== LPC 22:5 ==

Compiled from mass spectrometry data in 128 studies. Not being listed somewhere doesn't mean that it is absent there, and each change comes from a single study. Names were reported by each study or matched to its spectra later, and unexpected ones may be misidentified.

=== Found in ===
- blood plasma (Homo sapiens) [23 studies]
- liver (Mus musculus) [13 studies]
- blood serum (Homo sapiens) [10 studies]
- blood plasma (Mus musculus) [8 studies]
- blood serum (Mus musculus) [5 studies]
- kidney (Mus musculus) [4 studies]
- blood plasma (Rattus norvegicus) [4 studies]
- skeletal muscle (Mus musculus) [3 studies]
- sciatic nerve (Mus musculus) [3 studies]
- lung (Mus musculus) [3 studies]
- left ventricle (Homo sapiens) [2 studies]
- retina (Mus musculus) [2 studies]
- heart (Mus musculus) [2 studies]
- cerebral cortex (Mus musculus) [2 studies]
- lung airways (Mus musculus) [2 studies]
- CD8+ T cells (Mus musculus) [2 studies]
- cultured cells (Trypanosoma brucei brucei) [2 studies]
- blood plasma (Bos taurus) [1 study]
- follicular fluid (Bos taurus) [1 study]
- duodenum (Canis lupus familiaris) [1 study]
- ileum (Canis lupus familiaris) [1 study]
- blood plasma (Canis lupus familiaris) [1 study]
- skeletal muscle (Danio rerio) [1 study]
- head (Drosophila melanogaster) [1 study]
- whole body (Haemonchus contortus) [1 study]
- HEK293 cells (Homo sapiens) [1 study]
- pancreas (Homo sapiens) [1 study]
- Huh-7 Lok cells (Homo sapiens) [1 study]
- K562 cells (Homo sapiens) [1 study]
- iPSC-derived cardiomyocytes (Homo sapiens) [1 study]
- dedifferentiated liposarcoma cells (Homo sapiens) [1 study]
- subcutaneous adipose tissue (Homo sapiens) [1 study]
- visceral adipose tissue (Homo sapiens) [1 study]
- jejunum lumen (Homo sapiens) [1 study]
- esophagus (Homo sapiens) [1 study]
- umbilical cord blood plasma (Homo sapiens) [1 study]
- cord blood plasma (Homo sapiens) [1 study]
- brain organoids (Homo sapiens) [1 study]
- adipose stem cells (Homo sapiens) [1 study]
- HEK293T cells (Homo sapiens) [1 study]
- superior frontal grey matter (Homo sapiens) [1 study]
- superior frontal white matter (Homo sapiens) [1 study]
- superior parietal grey matter (Homo sapiens) [1 study]
- superior parietal white matter (Homo sapiens) [1 study]
- thyroid (Homo sapiens) [1 study]
- hippocampus (Homo sapiens) [1 study]
- aortic valve (Homo sapiens) [1 study]
- MCF-7 cells (Homo sapiens) [1 study]
- MIA PaCa-2 cells (Homo sapiens) [1 study]
- blood (Homo sapiens) [1 study]
- RCC4 cells (Homo sapiens) [1 study]
- HT-1080 cells (Homo sapiens) [1 study]
- glioblastoma stem cells (Homo sapiens) [1 study]
- liver (Macaca fascicularis) [1 study]
- hepatic portal vein serum (Macaca fascicularis) [1 study]
- fruit (Malus domestica) [1 study]
- juvenile whole animal (Metacarcinus magister) [1 study]
- C2C12 cells (Mus musculus) [1 study]
- adrenal gland (Mus musculus) [1 study]
- brown adipose tissue (Mus musculus) [1 study]
- small intestine (Mus musculus) [1 study]
- testis (Mus musculus) [1 study]
- dorsal root ganglion (Mus musculus) [1 study]
- epididymal adipose tissue (Mus musculus) [1 study]
- basal ganglia (Mus musculus) [1 study]
- cerebellum (Mus musculus) [1 study]
- hippocampus (Mus musculus) [1 study]
- hypothalamus (Mus musculus) [1 study]
- medulla (Mus musculus) [1 study]
- midbrain (Mus musculus) [1 study]
- olfactory bulb (Mus musculus) [1 study]
- pons (Mus musculus) [1 study]
- thalamus (Mus musculus) [1 study]
- blood serum (Mus musculus with Toxoplasma gondii) [1 study]
- lung (Mus musculus with Mycobacterium tuberculosis) [1 study]
- KPC cells (Mus musculus) [1 study]
- heart ventricle (Mus musculus) [1 study]
- liver tumor (Mus musculus) [1 study]
- retinal pigment epithelium (Mus musculus) [1 study]
- CD4+ T cells (Mus musculus) [1 study]
- bone marrow-derived macrophages (Mus musculus) [1 study]
- cultured cells (Mycoplasma mycoides) [1 study]
- white adipose tissue (Myotis lucifugus) [1 study]
- leaf (Ocimum basilicum) [1 study]
- gill (Palaemon serratus) [1 study]
- hepatopancreas (Palaemon serratus) [1 study]
- gonad (Palaemon serratus) [1 study]
- supraspinatus muscle (Rattus norvegicus) [1 study]
- distal colon (Rattus norvegicus) [1 study]
- colon (Rattus norvegicus) [1 study]
- intestinal neoplasm (Rattus norvegicus) [1 study]
- blood serum (Rattus norvegicus) [1 study]
- gastrocnemius muscle (Rattus norvegicus) [1 study]
- skeletal muscle (vastus lateralis) (Rattus norvegicus) [1 study]
- heart (Rattus norvegicus) [1 study]
- kidney (Rattus norvegicus) [1 study]
- adrenal gland (Rattus norvegicus) [1 study]
- spleen (Rattus norvegicus) [1 study]
- ovary (Rattus norvegicus) [1 study]
- lung (Rattus norvegicus) [1 study]
- small intestine (Rattus norvegicus) [1 study]
- liver (Rattus norvegicus) [1 study]
- brown adipose tissue (Rattus norvegicus) [1 study]
- vena cava (Rattus norvegicus) [1 study]
- optic chiasm (Xenopus laevis) [1 study]
- optic tectum (Xenopus laevis) [1 study]

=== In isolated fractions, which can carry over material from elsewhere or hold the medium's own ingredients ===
- skeletal muscle, mitochondria (Homo sapiens) [1 study]
- heart, mitochondria (Mus musculus) [1 study]
- skeletal muscle, mitochondria (Mus musculus) [1 study]
- kidney cortex, mitochondria (Rattus norvegicus) [1 study]

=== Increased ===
- pansteatitis vs healthy, in males [adipose tissue of wild-caught male Mozambique tilapia from Loskop Dam]: 7× (n=9)
- fibrotic vs mildly diseased section [tricuspid aortic valve tissue from female patients with fibro-calcific aortic valve disease]: 5.4× (n=6)
- calcific vs mildly diseased section [tricuspid aortic valve tissue from female patients with fibro-calcific aortic valve disease]: 9.3× (n=6)
- calcific vs mildly diseased section [tricuspid aortic valve tissue from male patients with fibro-calcific aortic valve disease]: 4.2× (n=8)
- calcific vs mildly diseased section [bicuspid aortic valve tissue from female patients with fibro-calcific aortic valve disease]: 4.2× (n=4)
- calcific vs mildly diseased section [bicuspid aortic valve tissue from male patients with fibro-calcific aortic valve disease]: 7.8× (n=4)
- diet reversal to 10% fat vs continued high-fat diet, at 24 weeks [blood plasma of male C57BL/6 mice]: 1.7× (n=8)
- lauric acid-rich diet vs normal chow, both with vehicle [plasma of female mice with experimental autoimmune encephalomyelitis]: 4.6× (n=9)
- trifluoroacetate vs PBS vehicle [blood plasma of female LDLr-/- mice]: 1.5× (n=10)
- Sob-AM2 chow vs control chow in Cre-positive mice, 18 weeks after tamoxifen [serum of Plp1-iCKO-Myrf mice]: 1.9× (n=8)
- low-fiber purified diet vs chow, both with anti-PD-1 [serum of female C57BL/6J mice bearing subcutaneous tumors]: 3.8× (n=8)
- hippuric acid pre-treatment vs none, both stimulated with LPS plus IFNγ [bone marrow-derived macrophages from mice]: 2.8× (n=4)
- PTEN and TP53 knockout vs wild type, both 1 month old [human iPSC-derived brain organoids]: 2.7× (n=5)
- PTEN, TP53, CDKN2A and CDKN2B knockout vs wild type, both 1 month old [human iPSC-derived brain organoids]: 6.5× (n=5)
- G6pd knockout vs G6pd control [activated splenic naive CD8+ T cells from male C57BL/6J mice, cultured with anti-CD3, anti-CD28 and IL-2 for 24 h]: 4× (n=3)
- MMV688776 (0.5 µM, 5 h) vs DMSO [cultured bloodstream-form Trypanosoma brucei brucei strain 427 cells]: 7.6× (n=3)
- MMV688796 (0.5 µM, 5 h) vs DMSO [cultured bloodstream-form Trypanosoma brucei brucei strain 427 cells]: 13× (n=3)
- MMV688797 (0.5 µM, 5 h) vs DMSO [cultured bloodstream-form Trypanosoma brucei brucei strain 427 cells]: 4.9× (n=4)
- MMV688958 (0.5 µM, 5 h) vs DMSO [cultured bloodstream-form Trypanosoma brucei brucei strain 427 cells]: 9× (n=4)
- MIPS15 (1 µM, 5 h) vs DMSO [cultured bloodstream-form Trypanosoma brucei brucei strain 427 cells]: 1.9× (n=4)
- esophageal adenocarcinoma vs healthy normal esophagus [esophageal biopsy tissue from patients]: 1.9× (n=10)
- male vs female gonads [gonads of adult male Palaemon serratus prawns vs gonads of adult female Palaemon serratus prawns]: 37× (n=10)
- trans-fatty-acid vs cis-fatty-acid high-fat diet [liver of Ldlr-/- mice]: 3.1× (n=10)
- 4 weeks after Mycobacterium tuberculosis infection vs uninfected [lung of adult female BALB/c mice]: 2.2× (n=6)
- Fads2 knockout vs wild type [skeletal muscle of 8-10 week old male C57BL/6J mice]: 1.9× (n=3)

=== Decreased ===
- db/db diabetic vs db/m control [blood plasma of mice]: 2.8× (n=5)
- high-fat diet vs control diet, at 16 weeks [blood plasma of male C57BL/6 mice]: 1.5× (n=10)
- tetracosactide (25 weeks) vs before treatment [blood plasma of fasted adult Beagle dogs in the tetracosactide study]: 1.7× (n=6)
- delivery vs first trimester [maternal blood plasma from pregnant women]: 2× (n=56)
- delivery vs first trimester [plasma of pregnant women]: 1.8× (n=44)
- septic shock with gram-negative bloodstream infection vs ICU controls [blood plasma of adult intensive care unit patients]: 2.7× (n=21)
- after meal vs before meal, control low-fat diet [blood plasma of rats fed a low-fat control diet]: 1.7× (n=10)
- after meal vs before meal, high-fat diet [blood plasma of rats fed a high-fat diet]: 1.7× (n=10)
- streptozotocin-induced diabetes (16 weeks) vs non-diabetic vehicle [blood plasma of adult male FVB/NJ mice]: 1.6× (n=6)
- TgLC vs TgL mice after tamoxifen, both fasted [serum of adult mice]: 2.6× (n=4)
- LPS plus IFNγ vs untreated [bone marrow-derived macrophages from mice]: 9.9× (n=4)
- Th17 conditions vs no added cytokines, wild type [in vitro differentiated CD4+ T cells from wild-type C57BL/6 mice]: 1.6× (n=3)
- infarct region 3 days after ischemia/reperfusion vs sham control [left ventricle heart tissue of mice]: 1.9× (n=6)
- border region 3 days after ischemia/reperfusion vs sham control [left ventricle heart tissue of mice]: 1.8× (n=6)
- dilated cardiomyopathy vs non-transgenic, both on standard chow [ventricles of 26-week-old male mice]: 2.2× (n=7)
- alkylglycerol diet vs standard chow, in non-transgenic mice [ventricles of 26-week-old male mice]: 1.8× (n=7)
- acute 1% CCl4 vs olive oil control [liver of adult male mice]: 1.6× (n=6)
- ozone (2 ppm, 3 h) vs room air in WT mice [lungs of 10-week-old female WT C57BL/6J mice]: 3.4× (n=8)
- db/db diabetic vs db/m control [retina of mice]: 1.9× (n=10)
- Pnpla6 knockout vs control [retinal pigment epithelium of adult Pnpla6 flox/flox CreER mice]: 1.6× (n=4)
- Fads2 knockout vs wild type [testis of 8-10 week old male C57BL/6J mice]: 57× (n=3)

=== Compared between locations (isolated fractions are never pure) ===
- cord blood vs first trimester maternal plasma [Homo sapiens]: 2.4× higher (n=44)